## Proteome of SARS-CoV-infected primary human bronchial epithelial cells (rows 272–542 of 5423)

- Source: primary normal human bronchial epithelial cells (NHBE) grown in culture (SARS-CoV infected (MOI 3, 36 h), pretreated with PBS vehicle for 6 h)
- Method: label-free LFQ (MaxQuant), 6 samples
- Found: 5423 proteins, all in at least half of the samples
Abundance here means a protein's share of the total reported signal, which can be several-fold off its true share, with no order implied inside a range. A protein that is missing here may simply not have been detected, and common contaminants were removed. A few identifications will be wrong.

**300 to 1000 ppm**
- Aconitate hydratase, mitochondrial (ACO2) [Q99798]
- Alpha-centractin (ACTR1A) [P61163]
- Aldo-keto reductase family 1 member C1 (AKR1C1) [Q04828]
- Fructose-bisphosphate aldolase C (ALDOC) [P09972]
- Annexin A11 (ANXA11) [P50995]
- Annexin A4 (ANXA4) [P09525]
- Annexin A6 (ANXA6) [P08133]
- Coatomer subunit delta (ARCN1) [P48444]
- ADP-ribosylation factor 1 (ARF1/ARF3) [P84077]
- Rho GTPase-activating protein 1 (ARHGAP1) [Q07960]
- Actin-related protein 2/3 complex subunit 1B (ARPC1B) [O15143]
- Actin-related protein 2/3 complex subunit 4 (ARPC4) [P59998]
- Bifunctional purine biosynthesis protein ATIC (ATIC) [P31939]
- Atlastin-3 (ATL3) [Q6DD88]
- Sarcoplasmic/endoplasmic reticulum calcium ATPase 2 (ATP2A2) [P16615]
- V-type proton ATPase catalytic subunit A (ATP6V1A) [P38606]
- Uncharacterized protein C6orf132 (C6orf132) [Q5T0Z8]
- Cullin-associated NEDD8-dissociated protein 1 (CAND1) [Q86VP6]
- Macrophage-capping protein (CAPG) [P40121]
- Calpain-1 catalytic subunit (CAPN1) [P07384]
- Calpain small subunit 1 (CAPNS1) [P04632]
- F-actin-capping protein subunit beta (CAPZB) [P47756]
- Caveolae-associated protein 1 (CAVIN1) [Q6NZI2]
- Carbonyl reductase [NADPH] 1 (CBR1) [P16152]
- T-complex protein 1 subunit delta (CCT4) [P50991]
- T-complex protein 1 subunit epsilon (CCT5) [P48643]
- T-complex protein 1 subunit eta (CCT7) [Q99832]
- CD44 antigen (CD44) [P16070]
- CD59 glycoprotein (CD59) [P13987]
- Cell division control protein 42 homolog (CDC42) [P60953]
- Cadherin-1 (CDH1) [P12830]
- Chloride intracellular channel protein 3 (CLIC3) [O95833]
- Clathrin light chain B (CLTB) [P09497]
- UMP-CMP kinase (CMPK1) [P30085]
- Cytosolic non-specific dipeptidase (CNDP2) [Q96KP4]
- Calponin-2 (CNN2) [Q99439]
- Coatomer subunit alpha (COPA) [P53621]
- Coatomer subunit beta (COPB1) [P53618]
- Cellular retinoic acid-binding protein 2 (CRABP2) [P29373]
- Citrate synthase, mitochondrial (CS) [O75390]
- Catenin beta-1 (CTNNB1) [P35222]
- Dipeptidyl peptidase 1 (CTSC) [P53634]
- Cathepsin D (CTSD) [P07339]
- NADH-cytochrome b5 reductase 1 (CYB5R1) [Q9UHQ9]
- NADH-cytochrome b5 reductase 3 (CYB5R3) [P00387]
- Aspartate--tRNA ligase, cytoplasmic (DARS1) [P14868]
- Acyl-CoA-binding protein (DBI) [P07108]
- Drebrin-like protein (DBNL) [Q9UJU6]
- Dynactin subunit 1 (DCTN1) [Q14203]
- Dynactin subunit 2 (DCTN2) [Q13561]
- ATP-dependent RNA helicase DDX1 (DDX1) [Q92499]
- Spliceosome RNA helicase DDX39B (DDX39B) [Q13838]
- Probable ATP-dependent RNA helicase DDX5 (DDX5) [P17844]
- ATP-dependent RNA helicase A (DHX9) [Q08211]
- Dynamin-1-like protein (DNM1L) [O00429]
- Dipeptidyl peptidase 3 (DPP3) [Q9NY33]
- Dihydropyrimidinase-related protein 2 (DPYSL2) [Q16555]
- Desmoglein-3 (DSG3) [P32926]
- Dystonin (DST) [Q03001]
- Destrin (DSTN) [P60981]
- Dynein light chain 1, cytoplasmic (DYNLL1) [P63167]
- 3-beta-hydroxysteroid-Delta(8),Delta(7)-isomerase (EBP) [Q15125]
- Extracellular matrix protein 1 (ECM1) [Q16610]
- Early endosome antigen 1 (EEA1) [Q15075]
- EH domain-containing protein 1 (EHD1) [Q9H4M9]
- Eukaryotic translation initiation factor 2 subunit 3 (EIF2S3/EIF2S3B) [P41091]
- Eukaryotic translation initiation factor 3 subunit C (EIF3C/EIF3CL) [Q99613]
- Eukaryotic translation initiation factor 3 subunit I (EIF3I) [Q13347]
- Eukaryotic translation initiation factor 4B (EIF4B) [P23588]
- Eukaryotic translation initiation factor 6 (EIF6) [P56537]
- Epidermal growth factor receptor kinase substrate 8-like protein 1 (EPS8L1) [Q8TE68]
- Extended synaptotagmin-1 (ESYT1) [Q9BSJ8]
- Persulfide dioxygenase ETHE1, mitochondrial (ETHE1) [O95571]
- Protein FAM83H (FAM83H) [Q6ZRV2]
- Peptidyl-prolyl cis-trans isomerase FKBP4 (FKBP4) [Q02790]
- Ras GTPase-activating protein-binding protein 1 (G3BP1) [Q13283]
- Glycine--tRNA ligase (GARS1) [P41250]
- 1,4-alpha-glucan-branching enzyme (GBE1) [Q04446]
- Stalled ribosome sensor GCN1 (GCN1) [Q92616]
- Glutamine--fructose-6-phosphate aminotransferase [isomerizing] 1 (GFPT1) [Q06210]
- Glutamate dehydrogenase 1, mitochondrial (GLUD1/GLUD2) [P00367]
- Guanine nucleotide-binding protein G(i) subunit alpha-2 (GNAI2) [P04899]
- Guanine nucleotide-binding protein G(I)/G(S)/G(T) subunit beta-1 (GNB1) [P62873]
- Eukaryotic peptide chain release factor GTP-binding subunit ERF3A (GSPT1) [P15170]
- Glutathione S-transferase omega-1 (GSTO1) [P78417]
- Trifunctional enzyme subunit alpha, mitochondrial (HADHA) [P40939]
- Hepatoma-derived growth factor (HDGF) [P51858]
- Vigilin (HDLBP) [Q00341]
- High mobility group protein B1 (HMGB1/HMGB1P1) [P09429]
- Hydroxymethylglutaryl-CoA synthase, cytoplasmic (HMGCS1) [Q01581]
- Heme oxygenase 2 (HMOX2) [P30519]
- Heterogeneous nuclear ribonucleoproteins C1/C2 (HNRNPC) [P07910]
- Heterogeneous nuclear ribonucleoprotein D0 (HNRNPD) [Q14103]
- Stress-70 protein, mitochondrial (HSPA9) [P38646]
- Heat shock protein 105 kDa (HSPH1) [Q92598]
- Hypoxia up-regulated protein 1 (HYOU1) [Q9Y4L1]
- Isoleucine--tRNA ligase, cytoplasmic (IARS1) [P41252]
- Isocitrate dehydrogenase [NADP] cytoplasmic (IDH1) [O75874]
- Interleukin enhancer-binding factor 3 (ILF3) [Q12906]
- MICOS complex subunit MIC60 (IMMT) [Q16891]
- Inosine-5'-monophosphate dehydrogenase 2 (IMPDH2) [P12268]
- Immortalization up-regulated protein (IMUP) [Q9GZP8]
- Interferon regulatory factor 6 (IRF6) [O14896]
- Integrin alpha-2 (ITGA2) [P17301]
- Integrin alpha-6 (ITGA6) [P23229]
- Integrin beta-1 (ITGB1) [P05556]
- Jupiter microtubule associated homolog 2 (JPT2) [Q9H910]
- Lysine--tRNA ligase (KARS1) [Q15046]
- Kinectin (KTN1) [Q86UP2]
- Ladinin-1 (LAD1) [O00515]
- Protein ERGIC-53 (LMAN1) [P49257]
- LIM domain only protein 7 (LMO7) [Q8WWI1]
- Leucine-rich PPR motif-containing protein, mitochondrial (LRPPRC) [P42704]
- Leucine-rich repeat flightless-interacting protein 1 (LRRFIP1) [Q32MZ4]
- Mitogen-activated protein kinase 1 (MAPK1) [P28482]
- Myristoylated alanine-rich C-kinase substrate (MARCKS) [P29966]
- Matrin-3 (MATR3) [P43243]
- Macrophage migration inhibitory factor (MIF) [P14174]
- Mitotic interactor and substrate of PLK1 (MISP) [Q8IVT2]
- Myosin phosphatase Rho-interacting protein (MPRIP) [Q6WCQ1]
- Myosin-10 (MYH10) [P35580]
- Unconventional myosin-VI (MYO6) [Q9UM54]
- F-box only protein 50 (NCCRP1) [Q6ZVX7]
- Nucleolin (NCL) [P19338]
- Non-POU domain-containing octamer-binding protein (NONO) [Q15233]
- Cytosolic purine 5'-nucleotidase (NT5C2) [P49902]
- Nuclear migration protein nudC (NUDC) [Q9Y266]
- OCIA domain-containing protein 2 (OCIAD2) [Q56VL3]
- 2-oxoglutarate dehydrogenase complex component E1 (OGDH) [Q02218]
- Obg-like ATPase 1 (OLA1) [Q9NTK5]
- Ubiquitin thioesterase OTUB1 (OTUB1) [Q96FW1]
- Parkinson disease protein 7 (PARK7) [Q99497]
- Pyruvate carboxylase, mitochondrial (PC) [P11498]
- Poly(rC)-binding protein 2 (PCBP2) [Q15366]
- PDZ and LIM domain protein 7 (PDLIM7) [Q9NR12]
- Pyridoxal kinase (PDXK) [O00764]
- ATP-dependent 6-phosphofructokinase, muscle type (PFKM) [P08237]
- Prohibitin 1 (PHB1) [P35232]
- Plakophilin-3 (PKP3) [Q9Y446]
- Procollagen-lysine,2-oxoglutarate 5-dioxygenase 2 (PLOD2) [O00469]
- Inorganic pyrophosphatase (PPA1) [Q15181]
- Peptidyl-prolyl cis-trans isomerase B (PPIB) [P23284]
- Serine/threonine-protein phosphatase PP1-beta catalytic subunit (PPP1CB) [P62140]
- Serine/threonine-protein phosphatase 2A catalytic subunit alpha isoform (PPP2CA) [P67775]
- Serine/threonine-protein phosphatase 2A 55 kDa regulatory subunit B alpha isoform (PPP2R2A) [P63151]
- Peroxiredoxin-6 (PRDX6) [P30041]
- Prolyl endopeptidase (PREP) [P48147]
- Glucosidase 2 subunit beta (PRKCSH) [P14314]
- DNA-dependent protein kinase catalytic subunit (PRKDC) [P78527]
- Proteasome subunit alpha type-5 (PSMA5) [P28066]
- Proteasome subunit beta type-1 (PSMB1) [P20618]
- 26S proteasome regulatory subunit 4 (PSMC1) [P62191]
- 26S proteasome regulatory subunit 6B (PSMC4) [P43686]
- 26S proteasome regulatory subunit 8 (PSMC5) [P62195]
- 26S proteasome non-ATPase regulatory subunit 1 (PSMD1) [Q99460]
- 26S proteasome non-ATPase regulatory subunit 11 (PSMD11) [O00231]
- 26S proteasome non-ATPase regulatory subunit 13 (PSMD13) [Q9UNM6]
- 26S proteasome non-ATPase regulatory subunit 7 (PSMD7) [P51665]
- Pyrroline-5-carboxylate reductase 1, mitochondrial (PYCR1) [P32322]
- Ras-related protein Rab-11B (RAB11B) [Q15907]
- Arginine--tRNA ligase, cytoplasmic (RARS1) [P54136]
- Rho-related GTP-binding protein RhoC (RHOC) [P08134]
- Ribonuclease inhibitor (RNH1) [P13489]
- Large ribosomal subunit protein uL5 (RPL11) [P62913]
- Large ribosomal subunit protein uL11 (RPL12) [P30050]
- Large ribosomal subunit protein eL13 (RPL13) [P26373]
- Large ribosomal subunit protein uL13 (RPL13A) [P40429]
- Large ribosomal subunit protein eL14 (RPL14) [P50914]
- Large ribosomal subunit protein eL20 (RPL18A) [Q02543]
- Large ribosomal subunit protein eL19 (RPL19) [P84098]
- Large ribosomal subunit protein uL23 (RPL23A) [P62750]
- Large ribosomal subunit protein uL24 (RPL26) [P61254]
- Large ribosomal subunit protein eL27 (RPL27) [P61353]
- Large ribosomal subunit protein uL4 (RPL4) [P36578]
- Large ribosomal subunit protein eL8 (RPL7A) [P62424]
- Large ribosomal subunit protein P1 (RPLP1) [P05386]
- Dolichyl-diphosphooligosaccharide--protein glycosyltransferase subunit 2 (RPN2) [P04844]
- Small ribosomal subunit protein eS12 (RPS12) [P25398]
- Small ribosomal subunit protein uS15 (RPS13) [P62277]
- Small ribosomal subunit protein uS19 (RPS15) [P62841]
- Small ribosomal subunit protein uS8 (RPS15A) [P62244]
- Small ribosomal subunit protein uS9 (RPS16) [P62249]
- Small ribosomal subunit protein eS19 (RPS19) [P39019]
- Small ribosomal subunit protein uS5 (RPS2) [P15880]
- Small ribosomal subunit protein uS10 (RPS20) [P60866]
- Small ribosomal subunit protein uS12 (RPS23) [P62266]
- Small ribosomal subunit protein uS3 (RPS3) [P23396]
- Small ribosomal subunit protein uS7 (RPS5) [P46782]
- Small ribosomal subunit protein eS7 (RPS7) [P62081]
- Small ribosomal subunit protein eS8 (RPS8) [P62241]
- RNA-splicing ligase RtcB homolog (RTCB) [Q9Y3I0]
- Protein transport protein Sec31A (SEC31A) [O94979]
- Septin-2 (SEPTIN2) [Q15019]
- Serine hydroxymethyltransferase, mitochondrial (SHMT2) [P34897]
- STE20-like serine/threonine-protein kinase (SLK) [Q9H2G2]
- Synaptosomal-associated protein 23 (SNAP23) [O00161]
- Superoxide dismutase [Mn], mitochondrial (SOD2) [P04179]
- Helicase SRCAP (SRCAP) [Q6ZRS2]
- Heterogeneous nuclear ribonucleoprotein Q (SYNCRIP) [O60506]
- Transaldolase (TALDO1) [P37837]
- T-complex protein 1 subunit alpha (TCP1) [P17987]
- Protein-glutamine gamma-glutamyltransferase 2 (TGM2) [P21980]
- Thrombospondin-1 (THBS1) [P07996]
- Tropomodulin-3 (TMOD3) [Q9NYL9]
- Thymosin beta-4 (TMSB4X) [P62328]
- Nucleoprotein TPR (TPR) [P12270]
- Tripartite motif-containing protein 16 (TRIM16) [O95361]
- Transcription intermediary factor 1-beta (TRIM28) [Q13263]
- Tubulin alpha-1C chain (TUBA1C) [Q9BQE3]
- Tubulin alpha-4A chain (TUBA4A) [P68366]
- Tubulin beta-2B chain (TUBB2B) [Q9BVA1]
- Elongation factor Tu, mitochondrial (TUFM) [P49411]
- Twinfilin-2 (TWF2) [Q6IBS0]
- Ubiquitin-like modifier-activating enzyme 6 (UBA6) [A0AVT1]
- Ubiquitin-conjugating enzyme E2 L3 (UBE2L3/UBE2L5) [P68036]
- Cytochrome b-c1 complex subunit 2, mitochondrial (UQCRC2) [P22695]
- Vesicle-associated membrane protein-associated protein A (VAPA) [Q9P0L0]
- Valine--tRNA ligase (VARS1) [P26640]
- Vasodilator-stimulated phosphoprotein (VASP) [P50552]
- Synaptic vesicle membrane protein VAT-1 homolog (VAT1) [Q99536]
- Vacuolar protein sorting-associated protein 29 (VPS29) [Q9UBQ0]
- Vacuolar protein sorting-associated protein 35 (VPS35) [Q96QK1]
- Tryptophan--tRNA ligase, cytoplasmic (WARS1) [P23381]
- X-ray repair cross-complementing protein 5 (XRCC5) [P13010]
- X-ray repair cross-complementing protein 6 (XRCC6) [P12956]
- Y-box-binding protein 1 (YBX1) [P67809]
- Y-box-binding protein 3 (YBX3) [P16989]
- 14-3-3 protein theta (YWHAQ) [P27348]

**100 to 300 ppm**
- Alpha-2-macroglobulin-like protein 1 (A2ML1) [A8K2U0]
- Beta-actin-like protein 2 (ACTBL2) [Q562R1]
- Adenosine kinase (ADK) [P55263]
- B-cell receptor-associated protein 31 (BCAP31) [P51572]
- eIF5-mimic protein 2 (BZW1) [Q7L1Q6]
- Calcium-regulated heat-stable protein 1 (CARHSP1) [Q9Y2V2]
- Protein CDV3 homolog (CDV3) [Q9UKY7]
- Dolichyl-diphosphooligosaccharide--protein glycosyltransferase 48 kDa subunit (DDOST) [P39656]
- Protein diaphanous homolog 1 (DIAPH1) [O60610]
- DnaJ homolog subfamily B member 1 (DNAJB1) [P25685]
- Dynamin-2 (DNM2) [P50570]
- Eukaryotic translation initiation factor 3 subunit B (EIF3B) [P55884]
- Eukaryotic translation initiation factor 5B (EIF5B) [O60841]
- Fumarate hydratase, mitochondrial (FH) [P07954]
- Glutaredoxin-3 (GLRX3) [O76003]
- Trifunctional enzyme subunit beta, mitochondrial (HADHB) [P55084]
- Hexokinase-1 (HK1) [P19367]
- E3 ubiquitin-protein ligase HUWE1 (HUWE1) [Q7Z6Z7]
- Interleukin enhancer-binding factor 2 (ILF2) [Q12905]
- Importin-7 (IPO7) [O95373]
- Core histone macro-H2A.1 (MACROH2A1) [O75367]
- Malate dehydrogenase, cytoplasmic (MDH1) [P40925]
- C-1-tetrahydrofolate synthase, cytoplasmic (MTHFD1) [P11586]
- Unconventional myosin-Ic (MYO1C) [O00159]
- Unconventional myosin-IXb (MYO9B) [Q13459]
- Na(+)/H(+) exchange regulatory cofactor NHE-RF1 (NHERF1) [O14745]
- NSFL1 cofactor p47 (NSFL1C) [Q9UNZ2]
- 5'-nucleotidase (NT5E) [P21589]
- ATP-dependent 6-phosphofructokinase, liver type (PFKL) [P17858]
- Prohibitin-2 (PHB2) [Q99623]
- Thioredoxin-dependent peroxide reductase, mitochondrial (PRDX3) [P30048]
- Paxillin (PXN) [P49023]
- Glycogen phosphorylase, liver form (PYGL) [P06737]
- Glutamine--tRNA ligase (QARS1) [P47897]
- Ras-related protein Rab-1B (RAB1B) [Q9H0U4]
- Aminopeptidase B (RNPEP) [Q9H4A4]
- Small ribosomal subunit protein eS6 (RPS6) [P62753]
- Amino acid transporter heavy chain SLC3A2 (SLC3A2) [P08195]
- Serine-threonine kinase receptor-associated protein (STRAP) [Q9Y3F4]
- Threonine--tRNA ligase 1, cytoplasmic (TARS1) [P26639]
- Transmembrane emp24 domain-containing protein 10 (TMED10) [P49755]
- Ubiquitin-conjugating enzyme E2 N (UBE2N/UBE2NL) [P61088]
- Ubiquitin carboxyl-terminal hydrolase isozyme L3 (UCHL3) [P15374]